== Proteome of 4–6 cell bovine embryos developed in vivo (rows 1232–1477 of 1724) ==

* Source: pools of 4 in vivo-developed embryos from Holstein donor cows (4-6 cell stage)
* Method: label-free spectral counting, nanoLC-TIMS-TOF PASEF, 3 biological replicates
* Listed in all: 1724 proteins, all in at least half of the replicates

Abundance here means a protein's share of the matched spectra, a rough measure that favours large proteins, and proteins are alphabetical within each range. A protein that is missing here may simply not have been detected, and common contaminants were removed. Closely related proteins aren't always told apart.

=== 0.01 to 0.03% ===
Uncharacterized protein (A0A3Q1LL35); Alpha-1B-glycoprotein (A1BG) [Q2KJF1]; ATP-binding cassette sub-family F member 2 (ABCF2) [Q2KJA2]; Acetyl-CoA acetyltransferase 2 (ACAT2) [Q17QI3]; Acyl-CoA binding domain containing 3 (ACBD3) [F1MRE5]; Cytoplasmic aconitate hydratase (ACO1) [Q0VCU1]; Low molecular weight phosphotyrosine protein phosphatase (ACP1) [P11064]; Actin-related protein 10 (ACTR10) [Q3ZBD2].
Adenylosuccinate synthetase isozyme 2 (ADSS2) [A7MBG0]; Delta-aminolevulinic acid dehydratase (ALAD) [Q58DK5]; AP complex subunit beta (AP1B1) [A0A3Q1M481]; AP-3 complex subunit delta-1 (AP3D1) [Q865S1]; Rho guanine nucleotide exchange factor 37 (ARHGEF37) [F1MJ96]; Rho guanine nucleotide exchange factor 7 (ARHGEF7) [F1MBM9]; ADP ribosylation factor like GTPase 10 (ARL10) [A0A3Q1ML93]; ADP-ribosylation factor-like protein 3 (ARL3) [Q2TBW6].
ADP-ribosylation factor-like 6 interacting protein 1 (ARL6IP1) [A0JN37]; Copper transport protein ATOX1 (ATOX1) [Q3T0E0]; Hexosyltransferase (B3GNT3) [A0A3Q1LX89]; B-cell receptor-associated protein 29 (BCAP29) [Q32KL9]; Bone morphogenetic protein 15 (BMP15) [Q6PX77]; Ig-like domain-containing protein (BOLA-NC1) [F1N4Y5]; BRICK1 subunit of SCAR/WAVE actin nucleating complex (BRK1) [A8YXX8]; BRO1 domain- and CAAX motif-containing protein (BROX) [F1MU85].
Chromosome 10 C15orf48 homolog (C10H15orf48) [A0A3Q1M537]; Calcium-binding and coiled-coil domain-containing protein 1 (CALCOCO1) [Q2KJ21]; Macrophage-capping protein (CAPG) [Q865V6]; Coiled-coil domain-containing protein 93 (CCDC93) [A4IFE0]; CDCA8 protein (CDCA8) [A4IFM5]; Anamorsin (CIAPIN1) [Q5EAC7]; Citron Rho-interacting kinase (CIT) [A0A3Q1LV55]; Clathrin interactor 1 (CLINT1) [A7Z035].
UMP-CMP kinase (CMPK1) [Q2KIW9]; Cobl domain-containing protein (COBLL1) [A0A3Q1MCY4]; Component of oligomeric Golgi complex 2 (COG2) [F1MQ89]; COMM domain-containing protein 4 (COMMD4) [Q5E9V6]; COMM domain-containing protein 9 (COMMD9) [Q2TBN5]; COP9 signalosome complex subunit 8 (COPS8) [A4FV74]; Cytochrome c oxidase subunit 5B, mitochondrial (COX5B) [P00428]; Cytokine receptor like factor 3 (CRLF3) [E1BCF2].
Crystallin beta-gamma domain containing 1 (CRYBG1) [A0A3Q1MCW7]; Cystatin-B (CSTB) [P25417]; Cleavage stimulation factor subunit 2 (CSTF2) [Q8HXM1]; CTP synthase (CTPS1) [A0JNE9]; Lysosomal protective protein (CTSA) [Q3MI05]; Cytochrome c (CYCS) [P62894]; CXXC motif containing zinc binding protein (CZIB) [Q32P66]; N(G),N(G)-dimethylarginine dimethylaminohydrolase 1 (DDAH1) [P56965].
Spliceosome RNA helicase DDX39B (DDX39B) [Q3T147]; Derlin-1 (DERL1) [Q71SS4]; ATP-dependent RNA helicase DHX30 (DHX30) [Q2NKY8]; ATP-dependent RNA helicase A (DHX9) [Q28141]; DLG associated protein 5 (DLGAP5) [Q08DQ9]; DnaJ homolog subfamily C member 5 (DNAJC5) [Q29455]; Dedicator of cytokinesis 5 (DOCK5) [A0A3Q1MC59]; Enoyl-CoA hydratase 1 (ECH1) [A0A3Q1LS67].
Eukaryotic translation initiation factor 2 subunit 2 (EIF2S2) [Q5E9D0]; Eukaryotic translation initiation factor 3 subunit G (EIF3G) [Q3ZC12]; Eukaryotic translation initiation factor 4 gamma 2 (EIF4G2) [Q95L46]; Eukaryotic translation initiation factor 4H (EIF4H) [Q1JPH6]; ERGIC and golgi 2 (ERGIC2) [Q0IIJ1]; ERO1-like protein alpha (ERO1A) [A5PJN2]; Extended synaptotagmin 2 (ESYT2) [A0A3Q1M4B7]; Adrenodoxin, mitochondrial (FDX1) [P00257].
NADPH:adrenodoxin oxidoreductase, mitochondrial (FDXR) [P08165]; Filamin C (FLNC) [A0A3Q1LV98]; Ferritin light chain (FTL) [O46415]; FXYD domain-containing ion transport regulator 6 (FXYD6) [Q3MHZ5]; GDP-4-keto-6-deoxy-D-mannose-3,5-epimerase-4-reductase (GFUS) [A0A3Q1M2A1]; Gamma-glutamylcyclotransferase (GGCT) [Q32LE4]; D-glucuronyl C5-epimerase (GLCE) [O18756]; Glyoxalase domain-containing protein 4 (GLOD4) [A7MBI6].
Guanine nucleotide-binding protein subunit alpha-11 (GNA11) [P38409]; G protein subunit alpha 13 (GNA13) [G5E6P3]; Golgin subfamily A member 7 (GOLGA7) [Q5EA55]; Golgi reassembly stacking protein 2 (GORASP2) [A0A3Q1MS08]; Glycerol-3-phosphate acyltransferase 4 (GPAT4) [A3FPG8]; Glutathione peroxidase 3 (GPX3) [P37141]; Glutathione synthetase (GSS) [Q5EAC2]; Histone H1.8 (H1-8) [Q3HNG7].
2-hydroxyacyl-CoA lyase 1 (HACL1) [F1MVP8]; Haloacid dehalogenase-like hydrolase domain-containing protein 2 (HDHD2) [Q3ZCH9]; Huntingtin interacting protein 1 related (HIP1R) [F1MUI0]; Hydroxymethylglutaryl-CoA lyase, mitochondrial (HMGCL) [Q29448]; Protein Hook homolog 3 (HOOK3) [A0A3Q1LTM2]; Hypoxanthine-guanine phosphoribosyltransferase (HPRT1) [Q3SZ18]; Hemopexin (HPX) [Q3SZV7]; Histidine-rich glycoprotein (HRG) [F1MKS5].
Intercellular adhesion molecule 1 (ICAM1) [Q95132]; Interleukin enhancer binding factor 3 (ILF3) [F1MMA0]; Inositol monophosphatase 1 (IMPA1) [P20456]; Inhibin alpha chain (INHA) [P07994]; Integrin alpha FG-GAP repeat containing 1 (ITFG1) [Q2TBX9]; Integrin alpha-2 (ITGA2) [P53710]; Kinesin-like protein (KIF2C) [A6QPE8]; Importin subunit alpha-7 (KPNA6) [Q0V7M0].
Laminin subunit gamma 1 (LAMC1) [F1MD77]; Galectin-9 (LGALS9) [Q3MHZ8]; Protein lin-7 homolog C (LIN7C) [Q0P5F3]; Phosphatidate phosphatase (LPIN2) [A0A3Q1LV95]; Leucine rich pentatricopeptide repeat containing (LRPPRC) [E1BPX9]; Leucine rich repeat containing 47 (LRRC47) [A0A3S5ZP87]; U6 snRNA-associated Sm-like protein LSm3 (LSM3) [Q32PE9]; U6 snRNA-associated Sm-like protein LSm4 (LSM4) [Q3ZBK6].
U6 snRNA-associated Sm-like protein LSm5 (LSM5) [Q2HJH0]; Leucine zipper transcription factor-like protein 1 (LZTFL1) [Q3ZBL4]; m-AAA protease-interacting protein 1, mitochondrial (MAIP1) [A3KN05]; Mesencephalic astrocyte-derived neurotrophic factor (MANF) [P80513]; MAP2K1 protein (MAP2K1) [Q0VD16]; Methionine--tRNA ligase, cytoplasmic (MARS1) [Q2T9L8]; Methionine adenosyltransferase 2 subunit beta (MAT2B) [Q29RI9]; DNA replication licensing factor MCM2 (MCM2) [A0A3Q1LHC9].
DNA replication licensing factor MCM6 (MCM6) [Q2KIZ8]; Mitochondrial genome maintenance exonuclease 1 (MGME1) [A0A3Q1M4B9]; 2-acylglycerol O-acyltransferase 1 (MOGAT1) [Q70VZ7]; MAGUK p55 subfamily member 7 (MPP7) [A6QQZ7]; Double-strand break repair protein (MRE11) [E1BIN9]; S-methyl-5'-thioadenosine phosphorylase (MTAP) [Q3MHF7]; Metaxin-1 (MTX1) [Q2TBS1]; c-Myc-binding protein (MYCBP) [Q2TBP7].
Myeloid-derived growth factor (MYDGF) [P62248]; MYH11 protein (MYH11) [A6QLN6]; Asparagine--tRNA ligase, cytoplasmic (NARS) [Q2KJG3]; Neurocalcin-delta (NCALD) [P61602]; Nicastrin (NCSTN) [A0A3Q1MDC6]; NADH dehydrogenase [ubiquinone] 1 alpha subcomplex subunit 2 (NDUFA2) [Q02370]; NADH dehydrogenase (ubiquinone) complex I, assembly factor 6 (NDUFAF6) [A7YVD7]; NADH dehydrogenase [ubiquinone] 1 beta subcomplex subunit 10 (NDUFB10) [Q02373].
NADH dehydrogenase [ubiquinone] 1 beta subcomplex subunit 6 (NDUFB6) [Q02367]; NADH dehydrogenase [ubiquinone] iron-sulfur protein 8, mitochondrial (NDUFS8) [P42028]; NPL4 homolog, ubiquitin recognition factor (NPLOC4) [F1N7U2]; Sterol-4-alpha-carboxylate 3-dehydrogenase, decarboxylating (NSDHL) [Q3ZBE9]; Nucleotide binding protein like (NUBPL) [E1BE32]; Nuclear transport factor 2 (NUTF2) [Q32KP9]; ADP-ribose glycohydrolase OARD1 (OARD1) [Q1LZ74]; Oxysterol-binding protein (OSBPL9) [Q0P5N3].
Succinyl-CoA:3-ketoacid-coenzyme A transferase (OXCT1) [A0A3Q1LIX4]; Polyadenylate-binding protein (PABPC4) [A4IFC3]; PAT1 homolog 2 (PATL2) [F1N6C5]; Polysaccharide biosynthesis domain containing 1 (PBDC1) [F1MV85]; Propanoyl-CoA:carbon dioxide ligase subunit alpha (PCCA) [A0A3Q1N969]; 2',5'-phosphodiesterase 12 (PDE12) [Q08DF7]; Platelet-derived growth factor C (PDGFC) [E1BJY4]; Protein-serine/threonine kinase (PDK2) [F6Q200].
Chronophin (PDXP) [Q3ZBF9]; Membrane-associated progesterone receptor component 1 (PGRMC1) [Q17QC0]; Phosphatidylinositol binding clathrin assembly protein (PICALM) [A0A3Q1NKA6]; Phosphatidylinositol transfer protein alpha isoform (PITPNA) [Q2HJ54]; Plakophilin-1 (PKP1) [Q28161]; Phospholipase B1 (PLB1) [A0A3Q1LP79]; Putative phospholipase B-like 2 (PLBD2) [Q2KIY5]; Plasminogen (PLG) [P06868].
Periostin (POSTN) [D1Z308]; Serine/threonine-protein phosphatase 2A 56 kDa regulatory subunit (PPP2R5D) [F1N1S8]; Palmitoyl-protein thioesterase 1 (PPT1) [P45478]; Protein arginine methyltransferase 1 (PRMT1) [A0A3Q1MR38]; Protein arginine N-methyltransferase 5 (PRMT5) [A7YW45]; Phosphoribosyl pyrophosphate synthase-associated protein 1 (PRPSAP1) [Q08DW2]; Prosaposin (PSAP) [P26779]; Proteasome subunit alpha type-1 (PSMA1) [Q3T0X5].
Proteasome subunit beta type-2 (PSMB2) [Q5E9K0]; 26S proteasome regulatory subunit RPN11 (PSMD14) [Q17QP9]; 26S proteasome non-ATPase regulatory subunit 4 (PSMD4) [Q58DA0]; 26S proteasome non-ATPase regulatory subunit 6 (PSMD6) [Q3T0B2]; 26S proteasome non-ATPase regulatory subunit 9 (PSMD9) [Q3SZ19]; Prostaglandin reductase 2 (PTGR2) [Q32L99]; UPF0449 protein C19orf25 homolog (Q1LZF3); 40S ribosomal protein S30 (Q3SZG2).
RAB22A, member RAS oncogene family (RAB22A) [F1MHP4]; Small ribosomal subunit protein RACK1 (RACK1) [P63243]; Rap1 GTPase-GDP dissociation stimulator 1 (RAP1GDS1) [Q04173]; Ras-related protein Rap-2 (RAP2B) [A4IFU2]; Ras GTPase-activating protein 1 (RASA1) [P09851]; Retinol dehydrogenase 12 (RDH12) [F1MD39]; Receptor expression-enhancing protein 4 (REEP4) [Q3ZCI8]; E3 ubiquitin-protein ligase RNF170 (RNF170) [F1MK05].
E3 ubiquitin-protein ligase BRE1A (RNF20) [A2VDP1]; Replication protein A subunit (RPA1) [Q0VCV0]; Large ribosomal subunit protein uL1 (RPL10A) [Q5E9E6]; Large ribosomal subunit protein eL13 (RPL13) [Q56JZ1]; Large ribosomal subunit protein uL13 (RPL13A) [Q3SZ90]; Large ribosomal subunit protein eL28 (RPL28) [Q3T0L7]; Large ribosomal subunit protein eL30 (RPL30) [Q3T0D5]; Large ribosomal subunit protein eL36 (RPL36) [Q3T171].
Large ribosomal subunit protein uL18 (RPL5) [Q58DW5]; Large ribosomal subunit protein eL8 (RPL7A) [Q2TBQ5]; Large ribosomal subunit protein P1 (RPLP1) [Q56K14]; Small ribosomal subunit protein eS19 (RPS19) [Q32PD5]; Small ribosomal subunit protein uS10 (RPS20) [Q3ZBH8]; Small ribosomal subunit protein uS12 (RPS23) [Q3T199]; Small ribosomal subunit protein eS24 (RPS24) [Q56JU9]; Small ribosomal subunit protein eS4 (RPS4) [P79103].
Small ribosomal subunit protein uS4 (RPS9) [A6QLG5]; Small COPII coat GTPase SAR1A (SAR1A) [Q3T0D7]; Sec1 family domain containing 2 (SCFD2) [A0JN38]; SEC24 homolog C, COPII coat complex component (SEC24C) [E1BIU0]; Serpin A3-3 (SERPINA3-3) [G3N1U4]; Serpin H1 (SERPINH1) [Q2KJH6]; Splicing factor proline and glutamine rich (SFPQ) [E1BQ37]; SHC-transforming protein 1 (SHC1) [Q0IIE2].
Shootin-1 (SHTN1) [A0A3Q1MCX8]; NAD-dependent protein deacylase sirtuin-5, mitochondrial (SIRT5) [Q3ZBQ0]; Superkiller complex protein 8 (SKIC8) [Q32LN7]; Long-chain fatty acid transport protein 1 (SLC27A1) [Q3ZKN0]; Synaptosome associated protein 91 (SNAP91) [F1MGT4]; Small nuclear ribonucleoprotein Sm D3 (SNRPD3) [A0A3Q1MM18]; Spastin (SPAST) [A2VDN5]; SFRS9 protein (SRSF9) [A4FUC6].
Syntaxin-17 (STX17) [Q5E9Y2]; Syntaxin-18 (STX18) [A5PJR7]; Sulfotransferase 1A1 (SULT1A1) [P50227]; FACT complex subunit (SUPT16H) [E1BNP8]; Transcription elongation factor SPT5 (SUPT5H) [A0A3Q1MQ76]; TBC1 domain family member 15 (TBC1D15) [A0A3Q1MTW0]; Tubulin-folding cofactor B (TBCB) [Q5E951]; Thrombospondin-4 (THBS4) [Q3SWW8].
Protein THEM6 (THEM6) [A6H707]; Fructose-2,6-bisphosphatase TIGAR (TIGAR) [Q1JQA7]; Mitochondrial import inner membrane translocase subunit Tim8 A (TIMM8A) [Q3ZBS8]; Mitochondrial import inner membrane translocase subunit Tim9 (TIMM9) [Q2KIV2]; Talin 1 (TLN1) [A0A3Q1MLQ7]; Transmembrane protein 120A (TMEM120A) [Q05B45]; Translocase of outer mitochondrial membrane 34 (TOMM34) [E1BGD1]; Mitochondrial import receptor subunit TOM6 homolog (TOMM6) [Q56JY4].
Tropomyosin alpha-3 chain (TPM3) [Q5KR47]; Trafficking protein particle complex subunit 11 (TRAPPC11) [A6QLC7]; GRIP domain-containing protein (TRIP11) [A0A3Q1MQ84]; tRNA methyltransferase 10 homolog C (TRMT10C) [Q2KI45]; Tubulin gamma-1 chain (TUBG1/TUBG2) [Q0VCD2]; Thioredoxin domain-containing protein 9 (TXNDC9) [O18883]; Thioredoxin like 1 (TXNL1) [A0A3Q1ME81]; Thioredoxin reductase 2, mitochondrial (TXNRD2) [Q9N2I8].
Ubiquitin-conjugating enzyme E2 D2 (UBE2D2) [Q1RMX2]; Ubiquitin-conjugating enzyme E2 N (UBE2N) [Q0P5K3]; Ubiquitin-conjugating enzyme E2 variant 2 (UBE2V2) [Q3SZ43]; Ubiquilin 1 (UBQLN1) [F1N1A3]; Vitamin K epoxide reductase complex subunit 1 (VKORC1) [Q6B4J2]; Vacuolar protein-sorting-associated protein 25 (VPS25) [Q5E9A6]; Vacuolar protein sorting-associated protein 26A (VPS26A) [Q0VD53]; Vacuolar protein sorting-associated protein 28 homolog (VPS28) [Q3T178].
VPS37 C-terminal domain-containing protein (VPS37B) [A0A3Q1NLW9]; Tryptophan--tRNA ligase, cytoplasmic (WARS1) [P17248]; WASH complex subunit 3 (WASHC3) [Q05B58]; WD repeat domain 47 (WDR47) [E1BP79]; Xaa-Pro aminopeptidase 1 (XPNPEP1) [Q1JPJ2]; Exportin 1 (XPO1) [E1BE98].